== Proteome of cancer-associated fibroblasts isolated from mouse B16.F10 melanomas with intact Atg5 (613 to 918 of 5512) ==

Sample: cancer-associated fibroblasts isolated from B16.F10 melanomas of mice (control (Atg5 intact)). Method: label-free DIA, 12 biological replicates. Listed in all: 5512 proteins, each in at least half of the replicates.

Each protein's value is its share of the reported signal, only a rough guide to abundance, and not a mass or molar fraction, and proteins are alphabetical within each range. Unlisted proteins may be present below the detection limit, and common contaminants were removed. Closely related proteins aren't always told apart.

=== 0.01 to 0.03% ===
Abcf2 (ATP-binding cassette sub-family F member 2); Acaa1b/Acaa1a (3-ketoacyl-CoA thiolase B, peroxisomal); Acaca (Acetyl-CoA carboxylase 1); Acadm (Medium-chain specific acyl-CoA dehydrogenase, mitochondrial); Acot13 (Acyl-coenzyme A thioesterase 13); Adrm1 (Proteasomal ubiquitin receptor ADRM1); Agps (Alkyldihydroxyacetonephosphate synthase, peroxisomal); Ahsa1 (Activator of 90 kDa heat shock protein ATPase homolog 1); Aimp1 (Aminoacyl tRNA synthase complex-interacting multifunctional protein 1); Akap1 (A-kinase anchor protein 1, mitochondrial).
Ankfy1 (Rabankyrin-5); Anp32a (Acidic leucine-rich nuclear phosphoprotein 32 family member A); Anp32b (Acidic leucine-rich nuclear phosphoprotein 32 family member B); Anp32e (Acidic leucine-rich nuclear phosphoprotein 32 family member E); Ap2b1 (AP-2 complex subunit beta); Ap2m1 (AP-2 complex subunit mu); Ap3b1/Ap3b2 (AP-3 complex subunit beta-1); Arcn1 (Coatomer subunit delta); Arf5 (ADP-ribosylation factor 5); Arhgap1 (Rho GTPase-activating protein 1).
Ass1 (Argininosuccinate synthase); Atp1b3 (Sodium/potassium-transporting ATPase subunit beta-3); Atp5f1d (ATP synthase F(1) complex subunit delta, mitochondrial); Atp5mg (ATP synthase F(0) complex subunit g, mitochondrial); Atp6v1e1 (V-type proton ATPase subunit E 1); Atp6v1g1 (V-type proton ATPase subunit G 1); Atp6v1h (V-type proton ATPase subunit H); Bax (Apoptosis regulator BAX); Bcat2 (Branched-chain-amino-acid aminotransferase, mitochondrial); Bclaf1 (Bcl-2-associated transcription factor 1).
Bdh1 (D-beta-hydroxybutyrate dehydrogenase, mitochondrial); Bloc1s3 (Biogenesis of lysosome-related organelles complex 1 subunit 3); Blvrb (Flavin reductase (NADPH)); Bri3bp (BRI3-binding protein); Bzw1 (eIF5-mimic protein 2); Ca14 (Carbonic anhydrase 14); Cald1 (Caldesmon 1); Capn2 (Calpain-2 catalytic subunit); Capza1 (F-actin-capping protein subunit alpha-1); Ccar1 (Cell division cycle and apoptosis regulator protein 1).
Cdc37 (Hsp90 co-chaperone Cdc37); Cdv3 (Protein CDV3); Cers2 (Ceramide synthase 2); Cfl2 (Cofilin-2); Chchd3 (MICOS complex subunit Mic19); Chtop (Chromatin target of PRMT1 protein); Clic4 (Chloride intracellular channel protein 4); Cndp2 (Cytosolic non-specific dipeptidase); Cnpy2 (Protein canopy homolog 2); Cobll1 (Cordon-bleu protein-like 1).
Copg1 (Coatomer subunit gamma-1); Cpsf6 (Cleavage and polyadenylation specificity factor subunit 6); Cpsf7 (Cleavage and polyadenylation specificity factor subunit 7); Crip2 (Cysteine-rich protein 2); Ctsb (Cathepsin B); Cul3 (Cullin-3); Cyb5a (Cytochrome b5); Cyc1 (Cytochrome c1, heme protein, mitochondrial); Dazap1 (DAZ-associated protein 1); Dbnl (Drebrin-like protein).
Ddb1 (DNA damage-binding protein 1); Ddx1 (ATP-dependent RNA helicase DDX1); Ddx17 (Probable ATP-dependent RNA helicase DDX17); Ddx18 (ATP-dependent RNA helicase DDX18); Ddx6 (Probable ATP-dependent RNA helicase DDX6); Dhcr7 (7-dehydrocholesterol reductase); Dhfr (Dihydrofolate reductase); Dkc1 (H/ACA ribonucleoprotein complex subunit DKC1); Dnah7a (Dynein, axonemal, heavy chain 7A); Dnaja3 (DnaJ homolog subfamily A member 3, mitochondrial).
Dnajc13 (DnaJ heat shock protein family (Hsp40) member C13); Dync1i2 (Cytoplasmic dynein 1 intermediate chain 2); Echs1 (Enoyl-CoA hydratase, mitochondrial); Eefsec (Selenocysteine-specific elongation factor); Eif3e (Eukaryotic translation initiation factor 3 subunit E); Eif3i (Eukaryotic translation initiation factor 3 subunit I); Eif3m (Eukaryotic translation initiation factor 3 subunit M); Eif5 (Eukaryotic translation initiation factor 5); Elob (Elongin-B); Eml2 (Echinoderm microtubule-associated protein-like 2).
ENSEMBL:ENSBTAP00000024462; Epb41l2 (Band 4.1-like protein 2); Ephb6 (Ephrin type-B receptor 6); Eps8 (Epidermal growth factor receptor kinase substrate 8); Fah (Fumarylacetoacetase); Farsa (Phenylalanine--tRNA ligase alpha subunit); Farsb (Phenylalanine--tRNA ligase beta subunit); Fbxo2 (F-box only protein 2); Fdps (Farnesyl pyrophosphate synthase); Fh (Fumarate hydratase, mitochondrial).
Fkbp2 (Peptidyl-prolyl cis-trans isomerase FKBP2); Fkbp3 (Peptidyl-prolyl cis-trans isomerase FKBP3); Flnb (Filamin-B); G3bp1 (Ras GTPase-activating protein-binding protein 1); Gaa (Lysosomal alpha-glucosidase); Gart (Trifunctional purine biosynthetic protein adenosine-3); Gclm (Glutamate--cysteine ligase regulatory subunit); Gdi1 (Rab GDP dissociation inhibitor alpha); Get3 (ATPase GET3); Gfpt1 (Glutamine--fructose-6-phosphate aminotransferase [isomerizing] 1).
Glud1 (Glutamate dehydrogenase 1, mitochondrial); Glul (Glutamine synthetase); Gnai3 (Guanine nucleotide-binding protein G(i) subunit alpha-3); Gnb1 (Guanine nucleotide-binding protein G(I)/G(S)/G(T) subunit beta-1); Gnb2 (Guanine nucleotide-binding protein G(I)/G(S)/G(T) subunit beta-2); Gnpda1 (Glucosamine-6-phosphate deaminase 1); Gpd2 (Glycerol-3-phosphate dehydrogenase, mitochondrial); Gsr (Glutathione reductase, mitochondrial); Gstm2 (Glutathione S-transferase Mu 2); Guk1 (Guanylate kinase).
Gusb (Beta-glucuronidase); Hcfc1 (Host cell factor 1); Hexa (Beta-hexosaminidase subunit alpha); Hibadh (3-hydroxyisobutyrate dehydrogenase, mitochondrial); Hk1 (Hexokinase-1); Hnrnpd (Heterogeneous nuclear ribonucleoprotein D0); Hnrnpul2 (Heterogeneous nuclear ribonucleoprotein U-like protein 2); Hprt1 (Hypoxanthine-guanine phosphoribosyltransferase); Htra2 (Serine protease HTRA2, mitochondrial); Huwe1 (E3 ubiquitin-protein ligase HUWE1).
Iah1 (Isoamyl acetate-hydrolyzing esterase 1 homolog); Ilf3 (Interleukin enhancer-binding factor 3); Impa1 (Inositol monophosphatase 1); Ipo5 (Importin-5); Ipo7 (Importin-7); Itgav (Integrin alpha-V); Ivd (Isovaleryl-CoA dehydrogenase, mitochondrial); Kars1 (Lysine--tRNA ligase); Kif5c/Kif5b/Kif5a (Kinesin heavy chain isoform 5C); Kpnb1 (Importin subunit beta-1).
Larp1 (La-related protein 1); Lbr (Delta(14)-sterol reductase LBR); Lman1 (Protein ERGIC-53); Lmnb1 (Lamin-B1); Lrrc59 (Leucine-rich repeat-containing protein 59); Lss (Lanosterol synthase); M6pr (Cation-dependent mannose-6-phosphate receptor); Maoa (Amine oxidase [flavin-containing] A); Map2k1 (Dual specificity mitogen-activated protein kinase kinase 1); Mapk1 (Mitogen-activated protein kinase 1).
Marcks (Myristoylated alanine-rich C-kinase substrate); Matr3 (Matrin-3); Mcm6 (DNA replication licensing factor MCM6); Mcm7 (DNA replication licensing factor MCM7); Mettl1 (tRNA (guanine-N(7)-)-methyltransferase); Mlana (Melan-A); Mlec (Malectin); Mrps34 (Small ribosomal subunit protein mS34); Mtdh (Protein LYRIC); Mthfd1 (C-1-tetrahydrofolate synthase, cytoplasmic).
Mthfd1l (Monofunctional C1-tetrahydrofolate synthase, mitochondrial); Mydgf (Myeloid-derived growth factor); Myh10/Myh14/Myh9 (Myosin-10); Myo1c (Unconventional myosin-Ic); Myo5a (Unconventional myosin-Va); Myo7a (Unconventional myosin-VIIa); Naa15 (N-alpha-acetyltransferase 15, NatA auxiliary subunit); Ndufs2 (NADH dehydrogenase [ubiquinone] iron-sulfur protein 2, mitochondrial); Necap2 (Adaptin ear-binding coat-associated protein 2); Nif3l1 (NIF3-like protein 1).
Nnt (NAD(P) transhydrogenase, mitochondrial); Nolc1 (Nucleolar and coiled-body phosphoprotein 1); Nop58 (Nucleolar protein 58); Npc2 (NPC intracellular cholesterol transporter 2); Npm3 (Nucleoplasmin-3); Nqo1 (NAD(P)H dehydrogenase [quinone] 1); Nsdhl (Sterol-4-alpha-carboxylate 3-dehydrogenase, decarboxylating); Nucks1 (Nuclear ubiquitous casein and cyclin-dependent kinase substrate 1); Nup93 (Nuclear pore complex protein Nup93); Ogdh (2-oxoglutarate dehydrogenase complex component E1).
Ola1 (Obg-like ATPase 1); P4ha2 (Prolyl 4-hydroxylase subunit alpha-2); Pacsin2 (Protein kinase C and casein kinase substrate in neurons protein 2); Pafah1b1 (Platelet-activating factor acetylhydrolase IB subunit beta); Pak2 (Serine/threonine-protein kinase PAK 2); Parp1 (Poly [ADP-ribose] polymerase 1); Pcm1 (Pericentriolar material 1 protein); Pcna (Proliferating cell nuclear antigen); Pfas (Phosphoribosylformylglycinamidine synthase); Pfkp (ATP-dependent 6-phosphofructokinase, platelet type).
Pfn2 (Profilin-2); Phf5a (PHD finger-like domain-containing protein 5A); Phip (PH-interacting protein); Pin1 (Peptidyl-prolyl cis-trans isomerase NIMA-interacting 1); Por (NADPH--cytochrome P450 reductase); Ppm1h (Protein phosphatase 1H); Prdx3 (Thioredoxin-dependent peroxide reductase, mitochondrial); Preb (Guanine nucleotide-exchange factor SEC12); Prep (Prolyl endopeptidase); Psma5 (Proteasome subunit alpha type-5).
Psmb3 (Proteasome subunit beta type-3); Psmb7 (Proteasome subunit beta type-7); Psmc4 (26S proteasome regulatory subunit 6B); Psmc5 (26S proteasome regulatory subunit 8); Psmd12 (26S proteasome non-ATPase regulatory subunit 12); Psmd13 (26S proteasome non-ATPase regulatory subunit 13); Psmd4 (26S proteasome non-ATPase regulatory subunit 4); Ptpn12 (Tyrosine-protein phosphatase non-receptor type 12); Ptpn2 (Tyrosine-protein phosphatase non-receptor type 2); Ptpn6 (Tyrosine-protein phosphatase non-receptor type 6).
Puf60 (Poly(U)-binding-splicing factor PUF60); Rab18 (Ras-related protein Rab-18); Rab21 (Ras-related protein Rab-21); Rab3b/Rab8a/Rab8b/… (Ras-related protein Rab-3B); Rab4a (Ras-related protein Rab-4A); Rab6a (Ras-related protein Rab-6A); Raly (RNA-binding protein Raly); Rap1b (Ras-related protein Rap-1b); Rapgef2 (Rap guanine nucleotide exchange factor 2); Rars1 (Arginine--tRNA ligase, cytoplasmic).
Rbm14 (RNA-binding protein 14); Rbm8a (RNA-binding protein 8A); Recql5 (ATP-dependent DNA helicase Q5); Rer1 (Protein RER1); Rhog (Rho-related GTP-binding protein RhoG); Romo1 (Reactive oxygen species modulator 1); Rpf2 (Ribosome production factor 2 homolog); Rpl39 (Large ribosomal subunit protein eL39); Rps24 (Small ribosomal subunit protein eS24); Rps27 (Small ribosomal subunit protein eS27).
Rps27l (Small ribosomal subunit protein eS27-like); Rras2 (Ras-related protein R-Ras2); Rtcb (RNA-splicing ligase RtcB homolog); Ruvbl1 (RuvB-like 1); Sacm1l (Phosphatidylinositol-3-phosphatase SAC1); Sae1 (SUMO-activating enzyme subunit 1); Safb (Scaffold attachment factor B1); Samm50 (Sorting and assembly machinery component 50 homolog); Sar1b (Small COPII coat GTPase SAR1B); Sarnp (SAP domain-containing ribonucleoprotein).
Scamp3 (Secretory carrier-associated membrane protein 3); Scrn1 (Secernin-1); Sdha (Succinate dehydrogenase [ubiquinone] flavoprotein subunit, mitochondrial); Sec23a (Protein transport protein Sec23A); Sec23ip (SEC23-interacting protein); Sec24c (Sec24-related gene family, member C (S. cerevisiae)); Sec63 (Translocation protein SEC63 homolog); Selenbp1/Selenbp2 (Methanethiol oxidase); Septin9 (Septin-9); Serpinb6 (Serpin B6).
Serpinc1 (Antithrombin-III); Sf3b3 (Splicing factor 3B subunit 3); Sgpl1 (Sphingosine-1-phosphate lyase 1); Sh3bgrl3 (SH3 domain-binding glutamic acid-rich-like protein 3); Slc25a13 (Electrogenic aspartate/glutamate antiporter SLC25A13, mitochondrial); Slk (STE20-like serine/threonine-protein kinase); Smarca1/Smarca5 (SWI/SNF-related matrix-associated actin-dependent regulator of chromatin subfamily A member 1); Smarce1 (SWI/SNF-related matrix-associated actin-dependent regulator of chromatin subfamily E member 1); Snrnp70 (U1 small nuclear ribonucleoprotein 70 kDa); Snrpa (U1 small nuclear ribonucleoprotein A).
Snrpg (Small nuclear ribonucleoprotein G); Snx1 (Sorting nexin-1); Sord (Sorbitol dehydrogenase); Sptb/Sptbn1 (Spectrin beta chain, erythrocytic); Srm (Spermidine synthase); Srprb (Signal recognition particle receptor subunit beta); Srrt (Serrate RNA effector molecule homolog); Srsf5 (Serine/arginine-rich splicing factor 5); Srsf6 (Serine/arginine-rich splicing factor 6); Srxn1 (Sulfiredoxin-1).
Stip1 (Stress-induced-phosphoprotein 1); Strap (Serine-threonine kinase receptor-associated protein); Strn (Striatin); Suclg1 (Succinate--CoA ligase [ADP/GDP-forming] subunit alpha, mitochondrial); Sugt1 (Protein SGT1 homolog); Supt16h (FACT complex subunit SPT16); Syne2 (Nesprin-2); Sypl1 (Synaptophysin-like protein 1); Taf15 (TAF15 RNA polymerase II, TATA box binding protein (TBP)-associated factor); Tardbp (TAR DNA-binding protein 43).
Tbcb (Tubulin-folding cofactor B); Tcea1 (Transcription elongation factor A protein 1); Tex2 (Testis-expressed protein 2); Tfrc (Transferrin receptor protein 1); Thrap3 (Thyroid hormone receptor-associated protein 3); Timmdc1 (Complex I assembly factor TIMMDC1, mitochondrial); Tln2 (Talin-2); Tm9sf2 (Transmembrane 9 superfamily member 2); Tm9sf3 (Transmembrane 9 superfamily member 3); Tmed4 (Transmembrane emp24 domain-containing protein 4).
Tnpo1 (Transportin-1); Tomm40 (Mitochondrial import receptor subunit TOM40 homolog); Top1 (DNA topoisomerase 1); Tpm3 (Tropomyosin alpha-3 chain); Tpp1 (Tripeptidyl-peptidase 1); Tsfm (Elongation factor Ts, mitochondrial); Twf1 (Twinfilin-1); U2af1 (Splicing factor U2AF 35 kDa subunit); Uba2 (SUMO-activating enzyme subunit 2); Uba6 (Ubiquitin-like modifier-activating enzyme 6).
Ubap2 (Ubiquitin-associated protein 2); Ube2n (Ubiquitin-conjugating enzyme E2 N); Upf1 (Regulator of nonsense transcripts 1); Uqcrfs1 (Cytochrome b-c1 complex subunit Rieske, mitochondrial); Uso1 (General vesicular transport factor p115); Vamp8 (Vesicle-associated membrane protein 8); Vasp (Vasodilator-stimulated phosphoprotein); Vcl (Vinculin); Vps26a (Vacuolar protein sorting-associated protein 26A); Vps35 (Vacuolar protein sorting-associated protein 35).
Washc5 (WASH complex subunit 5); Wipi2 (WD repeat domain phosphoinositide-interacting protein 2); Xpnpep1 (Xaa-Pro aminopeptidase 1); Xrn2 (5'-3' exoribonuclease 2); Yars1 (Tyrosine--tRNA ligase, cytoplasmic); Yars2 (Tyrosine--tRNA ligase, mitochondrial).